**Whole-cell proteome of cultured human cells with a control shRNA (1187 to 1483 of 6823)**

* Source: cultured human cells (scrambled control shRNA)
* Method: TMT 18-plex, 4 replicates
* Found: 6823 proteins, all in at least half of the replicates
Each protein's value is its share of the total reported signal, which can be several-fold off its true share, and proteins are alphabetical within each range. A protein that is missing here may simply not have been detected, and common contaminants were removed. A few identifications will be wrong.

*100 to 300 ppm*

| gene name | protein |
| --- | --- |
| ABR | Active breakpoint cluster region-related protein |
| ACAT2 | Acetyl-CoA acetyltransferase, cytosolic |
| ADRM1 | Proteasomal ubiquitin receptor ADRM1 |
| AGO2 | Protein argonaute-2 |
| ARL8A | ADP-ribosylation factor-like protein 8A |
| ARRB2 | Beta-arrestin-2 |
| ATP1B1 | Sodium/potassium-transporting ATPase subunit beta-1 |
| BAG6 | Large proline-rich protein BAG6 |
| BTF3 | Transcription factor BTF3 |
| BZW2 | eIF5-mimic protein 1 |
| CCDC124 | Coiled-coil domain-containing protein 124 |
| CCDC47 | PAT complex subunit CCDC47 |
| CDC42BPB | Serine/threonine-protein kinase MRCK beta |
| CDK13 | Cyclin-dependent kinase 13 |
| CDK16 | Cyclin-dependent kinase 16 |
| CDK4 | Cyclin-dependent kinase 4 |
| CDK9 | Cyclin-dependent kinase 9 |
| CHORDC1 | Cysteine and histidine-rich domain-containing protein 1 |
| COPG2 | Coatomer subunit gamma-2 |
| COPS4 | COP9 signalosome complex subunit 4 |
| CORO1A | Coronin-1A |
| CPS1 | Carbamoyl-phosphate synthase [ammonia], mitochondrial |
| CSTF3 | Cleavage stimulation factor subunit 3 |
| DAP3 | Small ribosomal subunit protein mS29 |
| DDX19A | ATP-dependent RNA helicase DDX19A |
| DDX19B | ATP-dependent RNA helicase DDX19B |
| EIF4E | Eukaryotic translation initiation factor 4E |
| FAF2 | FAS-associated factor 2 |
| FGFR1 | Fibroblast growth factor receptor 1 |
| FHL1 | Four and a half LIM domains protein 1 |
| FLII | Protein flightless-1 homolog |
| GNA11 | Guanine nucleotide-binding protein subunit alpha-11 |
| GNB2 | Guanine nucleotide-binding protein G(I)/G(S)/G(T) subunit beta-2 |
| GNB4 | Guanine nucleotide-binding protein subunit beta-4 |
| HEXB | Beta-hexosaminidase subunit beta |
| HMGA1 | High mobility group protein HMG-I/HMG-Y |
| ICAM1 | Intercellular adhesion molecule 1 |
| ILVBL | 2-hydroxyacyl-CoA lyase 2 |
| IMMT | MICOS complex subunit MIC60 |
| INF2 | Inverted formin-2 |
| IVD | Isovaleryl-CoA dehydrogenase, mitochondrial |
| KIF2A | Kinesin-like protein KIF2A |
| LRRC47 | Leucine-rich repeat-containing protein 47 |
| LSM6 | U6 snRNA-associated Sm-like protein LSm6 |
| MAP1S | Microtubule-associated protein 1S |
| NCAPG | Condensin complex subunit 3 |
| NEK7 | Serine/threonine-protein kinase Nek7 |
| NUDT21 | Cleavage and polyadenylation specificity factor subunit 5 |
| NUP155 | Nuclear pore complex protein Nup155 |
| NUTF2 | Nuclear transport factor 2 |
| PAPSS1 | Bifunctional 3'-phosphoadenosine 5'-phosphosulfate synthase 1 |
| PDCD5 | Programmed cell death protein 5 |
| PEA15 | Astrocytic phosphoprotein PEA-15 |
| PHPT1 | 14 kDa phosphohistidine phosphatase |
| PLIN2 | Perilipin-2 |
| PNPLA6 | Patatin-like phospholipase domain-containing protein 6 |
| POLR2B | DNA-directed RNA polymerase II subunit RPB2 |
| PPP3CA | Protein phosphatase 3 catalytic subunit alpha |
| PSMF1 | Proteasome inhibitor PI31 subunit |
| RAB3GAP2 | Rab3 GTPase-activating protein non-catalytic subunit |
| RAI14 | Ankycorbin |
| RAP1A | Ras-related protein Rap-1A |
| RBM14 | RNA-binding protein 14 |
| RBM26 | RNA-binding protein 26 |
| RBM39 | RNA-binding protein 39 |
| RPAP3 | RNA polymerase II-associated protein 3 |
| RPL15 | Large ribosomal subunit protein eL15 |
| RPL36AL | Ribosomal protein eL42-like |
| RPL37A | Large ribosomal subunit protein eL43 |
| RPS14 | Small ribosomal subunit protein uS11 |
| RTN4 | Reticulon-4 |
| SAE1 | SUMO-activating enzyme subunit 1 |
| SFXN3 | Sideroflexin-3 |
| SLC16A3 | Monocarboxylate transporter 4 |
| SORD | Sorbitol dehydrogenase |
| SPR | Sepiapterin reductase |
| ST13 | Hsc70-interacting protein |
| STT3B | Dolichyl-diphosphooligosaccharide--protein glycosyltransferase subunit STT3B |
| SUCLG1 | Succinate--CoA ligase [ADP/GDP-forming] subunit alpha, mitochondrial |
| SUPT5H | Transcription elongation factor SPT5 |
| TACC1 | Transforming acidic coiled-coil-containing protein 1 |
| TAF15 | TATA-binding protein-associated factor 2N |
| TCEA1 | Transcription elongation factor A protein 1 |
| THYN1 | Thymocyte nuclear protein 1 |
| TJP1 | Tight junction protein 1 |
| TMSB4X | Thymosin beta-4 |
| UBE2D2 | Ubiquitin-conjugating enzyme E2 D2 |
| USP7 | Ubiquitin carboxyl-terminal hydrolase 7 |
| VRK1 | Serine/threonine-protein kinase VRK1 |
| WDR12 | Ribosome biogenesis protein WDR12 |
| WNK1 | Serine/threonine-protein kinase WNK1 |
| YBX1 | Y-box-binding protein 1 |
| YBX3 | Y-box-binding protein 3 |

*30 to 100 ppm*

| symbol | protein name |
| --- | --- |
| ABCF3 | ATP-binding cassette sub-family F member 3 |
| ACAD9 | Complex I assembly factor ACAD9, mitochondrial |
| ACSL5 | Long-chain-fatty-acid--CoA ligase 5 |
| ACTR3B | Actin-related protein 3B |
| ADSS2 | Adenylosuccinate synthetase isozyme 2 |
| AFG1L | AFG1-like ATPase |
| ANTXR2 | Anthrax toxin receptor 2 |
| AP1G1 | AP-1 complex subunit gamma-1 |
| AP2S1 | AP-2 complex subunit sigma |
| AP3D1 | AP-3 complex subunit delta-1 |
| APP | Amyloid-beta precursor protein |
| ARL8B | ADP-ribosylation factor-like protein 8B |
| ATP5PB | ATP synthase peripheral stalk subunit b, mitochondrial |
| ATXN2L | Ataxin-2-like protein |
| BAG2 | BAG family molecular chaperone regulator 2 |
| CAB39 | Calcium-binding protein 39 |
| CAV1 | Caveolin-1 |
| CBFB | Core-binding factor subunit beta |
| CC2D1A | Coiled-coil and C2 domain-containing protein 1A |
| CCAR2 | Cell cycle and apoptosis regulator protein 2 |
| CD151 | CD151 antigen |
| CDC73 | Parafibromin |
| CDV3 | Protein CDV3 homolog |
| CLPX | ATP-dependent clpX-like chaperone, mitochondrial |
| CNBP | CCHC-type zinc finger nucleic acid binding protein |
| CPD | Carboxypeptidase D |
| CPNE2 | Copine-2 |
| CPNE8 | Copine-8 |
| CRK | Adapter molecule crk |
| CSNK2A2 | Casein kinase II subunit alpha' |
| CSTB | Cystatin-B |
| CUTA | Protein CutA |
| DAP | Death-associated protein 1 |
| DARS2 | Aspartate--tRNA ligase, mitochondrial |
| DBN1 | Drebrin |
| DDX21 | Nucleolar RNA helicase 2 |
| DHX16 | Pre-mRNA-splicing factor ATP-dependent RNA helicase DHX16 |
| DIABLO | Diablo IAP-binding mitochondrial protein |
| DNAJB11 | DnaJ homolog subfamily B member 11 |
| DNAJC7 | DnaJ homolog subfamily C member 7 |
| DYNC1LI2 | Cytoplasmic dynein 1 light intermediate chain 2 |
| EEF1E1 | Eukaryotic translation elongation factor 1 epsilon-1 |
| EFHD2 | EF-hand domain-containing protein D2 |
| EIF1AX | Eukaryotic translation initiation factor 1A, X-chromosomal |
| EIF3K | Eukaryotic translation initiation factor 3 subunit K |
| EIF4H | Eukaryotic translation initiation factor 4H |
| EMC1 | ER membrane protein complex subunit 1 |
| EPHX1 | Epoxide hydrolase 1 |
| EXOC5 | Exocyst complex component 5 |
| FAHD1 | Oxaloacetate tautomerase FAHD1, mitochondrial |
| FAM136A | Protein FAM136A |
| FAM91A1 | Protein FAM91A1 |
| FARSA | Phenylalanine--tRNA ligase alpha subunit |
| FDPS | Farnesyl pyrophosphate synthase |
| FERMT1 | Fermitin family homolog 1 |
| FIS1 | Mitochondrial fission 1 protein |
| FKBP2 | Peptidyl-prolyl cis-trans isomerase FKBP2 |
| FLOT1 | Flotillin-1 |
| FXR2 | RNA-binding protein FXR2 |
| GBP1 | Guanylate-binding protein 1 |
| GNE | Bifunctional UDP-N-acetylglucosamine 2-epimerase/N-acetylmannosamine kinase |
| GNS | N-acetylglucosamine-6-sulfatase |
| GOLGB1 | Golgin subfamily B member 1 |
| GOPC | Golgi-associated PDZ and coiled-coil motif-containing protein |
| GORASP2 | Golgi reassembly-stacking protein 2 |
| GRN | Progranulin |
| GSTM1 | Glutathione S-transferase Mu 1 |
| GTF2F2 | General transcription factor IIF subunit 2 |
| HEBP1 | Heme-binding protein 1 |
| HERC4 | Probable E3 ubiquitin-protein ligase HERC4 |
| HMGN4 | High mobility group nucleosome-binding domain-containing protein 4 |
| HTATSF1 | 17S U2 SnRNP complex component HTATSF1 |
| IDH2 | Isocitrate dehydrogenase [NADP], mitochondrial |
| IFIT2 | Interferon-induced protein with tetratricopeptide repeats 2 |
| ITGA5 | Integrin alpha-5 |
| KIFBP | KIF-binding protein |
| LACTB2 | Endoribonuclease LACTB2 |
| LBR | Delta(14)-sterol reductase LBR |
| LIMA1 | LIM domain and actin-binding protein 1 |
| LSM7 | U6 snRNA-associated Sm-like protein LSm7 |
| LYAR | Cell growth-regulating nucleolar protein |
| M6PR | Cation-dependent mannose-6-phosphate receptor |
| MARCKS | Myristoylated alanine-rich C-kinase substrate |
| MBOAT7 | Membrane-bound acylglycerophosphatidylinositol O-acyltransferase MBOAT7 |
| MCCC2 | Methylcrotonoyl-CoA carboxylase beta chain, mitochondrial |
| MCM5 | DNA replication licensing factor MCM5 |
| MICOS13 | MICOS complex subunit MIC13 |
| MMP14 | Matrix metalloproteinase-14 |
| MOB1A | MOB kinase activator 1A |
| MOGS | Mannosyl-oligosaccharide glucosidase |
| MRE11 | Double-strand break repair protein MRE11 |
| MRPL11 | Large ribosomal subunit protein uL11m |
| MRPL12 | Large ribosomal subunit protein bL12m |
| MRPL37 | Large ribosomal subunit protein mL37 |
| MRPS2 | Small ribosomal subunit protein uS2m |
| MTA3 | Metastasis-associated protein MTA3 |
| MTCH2 | Mitochondrial carrier homolog 2 |
| MTHFD1L | Monofunctional C1-tetrahydrofolate synthase, mitochondrial |
| MYO10 | Unconventional myosin-X |
| NAA10 | N-alpha-acetyltransferase 10 |
| NAGK | N-acetyl-D-glucosamine kinase |
| NAPG | Gamma-soluble NSF attachment protein |
| NDRG3 | Protein NDRG3 |
| NDUFAF2 | NADH dehydrogenase [ubiquinone] 1 alpha subcomplex assembly factor 2 |
| NIBAN1 | Protein Niban 1 |
| NLN | Neurolysin, mitochondrial |
| NRP1 | Neuropilin-1 |
| NT5C2 | Cytosolic purine 5'-nucleotidase |
| NUCB1 | Nucleobindin-1 |
| NUCB2 | Nucleobindin-2 |
| NUP214 | Nuclear pore complex protein Nup214 |
| OGA | Protein O-GlcNAcase |
| OGFR | Opioid growth factor receptor |
| OXCT1 | Succinyl-CoA:3-ketoacid coenzyme A transferase 1, mitochondrial |
| PCYOX1 | Prenylcysteine oxidase 1 |
| PDE12 | 2',5'-phosphodiesterase 12 |
| PDHB | Pyruvate dehydrogenase E1 component subunit beta, mitochondrial |
| PDLIM1 | PDZ and LIM domain protein 1 |
| PDS5A | Sister chromatid cohesion protein PDS5 homolog A |
| PDXK | Pyridoxal kinase |
| PFAS | Phosphoribosylformylglycinamidine synthase |
| PFN2 | Profilin-2 |
| PLAA | Phospholipase A-2-activating protein |
| PLOD1 | Procollagen-lysine,2-oxoglutarate 5-dioxygenase 1 |
| PM20D2 | Xaa-Arg dipeptidase |
| PMPCA | Mitochondrial-processing peptidase subunit alpha |
| POR | NADPH--cytochrome P450 reductase |
| PPP2R2A | Serine/threonine-protein phosphatase 2A 55 kDa regulatory subunit B alpha isoform |
| PRKACA | cAMP-dependent protein kinase catalytic subunit alpha |
| PRPF4 | U4/U6 small nuclear ribonucleoprotein Prp4 |
| PSMB4 | Proteasome subunit beta type-4 |
| QNG1 | Queuosine 5'-phosphate N-glycosylase/hydrolase |
| RAB2B | Ras-related protein Rab-2B |
| RAE1 | mRNA export factor RAE1 |
| REXO2 | Oligoribonuclease, mitochondrial |
| RNF213 | E3 ubiquitin-protein ligase RNF213 |
| ROCK1 | Rho-associated protein kinase 1 |
| RPL14 | Large ribosomal subunit protein eL14 |
| RPL32 | Large ribosomal subunit protein eL32 |
| RPL34 | Large ribosomal subunit protein eL34 |
| RPL35 | Large ribosomal subunit protein uL29 |
| RSU1 | Ras suppressor protein 1 |
| RUFY1 | RUN and FYVE domain-containing protein 1 |
| S100A2 | Protein S100-A2 |
| SAFB2 | Scaffold attachment factor B2 |
| SAMHD1 | Deoxynucleoside triphosphate triphosphohydrolase SAMHD1 |
| SCRIB | Protein scribble homolog |
| SEC11A | Signal peptidase complex catalytic subunit SEC11A |
| SEC23B | Protein transport protein Sec23B |
| SEC61A1 | Protein transport protein Sec61 subunit alpha isoform 1 |
| SGPL1 | Sphingosine-1-phosphate lyase 1 |
| SH3GLB1 | Endophilin-B1 |
| SLC1A5 | Neutral amino acid transporter B(0) |
| SLC25A12 | Electrogenic aspartate/glutamate antiporter SLC25A12, mitochondrial |
| SLC25A22 | Mitochondrial glutamate carrier 1 |
| SMARCA5 | SWI/SNF-related matrix-associated actin-dependent regulator of chromatin subfamily A member 5 |
| SMCHD1 | Structural maintenance of chromosomes flexible hinge domain-containing protein 1 |
| SMS | Spermine synthase |
| SNRNP70 | U1 small nuclear ribonucleoprotein 70 kDa |
| SNRPA1 | U2 small nuclear ribonucleoprotein A' |
| SNRPB | Small nuclear ribonucleoprotein-associated proteins B and B' |
| SNRPD2 | Small nuclear ribonucleoprotein Sm D2 |
| SNU13 | NHP2-like protein 1 |
| SP100 | Nuclear autoantigen Sp-100 |
| SPCS2 | Signal peptidase complex subunit 2 |
| SPTLC1 | Serine palmitoyltransferase 1 |
| SRP9 | Signal recognition particle 9 kDa protein |
| SRSF9 | Serine/arginine-rich splicing factor 9 |
| STAT3 | Signal transducer and activator of transcription 3 |
| STAU1 | Double-stranded RNA-binding protein Staufen homolog 1 |
| STK24 | Serine/threonine-protein kinase 24 |
| STRN | Striatin |
| SUPT6H | Transcription elongation factor SPT6 |
| TACO1 | Translational activator of cytochrome c oxidase 1 |
| TBCB | Tubulin-folding cofactor B |
| TES | Testin |
| THRAP3 | Thyroid hormone receptor-associated protein 3 |
| TIMM50 | Mitochondrial import inner membrane translocase subunit TIM50 |
| TIPRL | TIP41-like protein |
| TJP2 | Tight junction protein 2 |
| TMED4 | Transmembrane emp24 domain-containing protein 4 |
| TMED7 | Transmembrane emp24 domain-containing protein 7 |
| TMEM109 | Voltage-gated monoatomic cation channel TMEM109 |
| TMEM33 | Transmembrane protein 33 |
| TMSB10 | Thymosin beta-10 |
| TOR1AIP1 | Torsin-1A-interacting protein 1 |
| TRIOBP | TRIO and F-actin-binding protein |
| TRIP11 | Thyroid receptor-interacting protein 11 |
| TRMT112 | Multifunctional methyltransferase subunit TRM112-like protein |
| TTLL12 | Tubulin--tyrosine ligase-like protein 12 |
| TXN2 | Thioredoxin, mitochondrial |
| TXNDC17 | Thioredoxin domain-containing protein 17 |
| UBE2L3 | Ubiquitin-conjugating enzyme E2 L3 |
| UBE3A | Ubiquitin-protein ligase E3A |
| UFL1 | E3 UFM1-protein ligase 1 |
| UGDH | UDP-glucose 6-dehydrogenase |
| VAMP7 | Vesicle-associated membrane protein 7 |
| WDHD1 | WD repeat and HMG-box DNA-binding protein 1 |
| WDR77 | Methylosome protein WDR77 |
| XPOT | Exportin-T |
| XRCC4 | DNA repair protein XRCC4 |
| XRN2 | 5'-3' exoribonuclease 2 |
| ZFYVE19 | Abscission/NoCut checkpoint regulator |
| ZNF622 | Cytoplasmic 60S subunit biogenesis factor ZNF622 |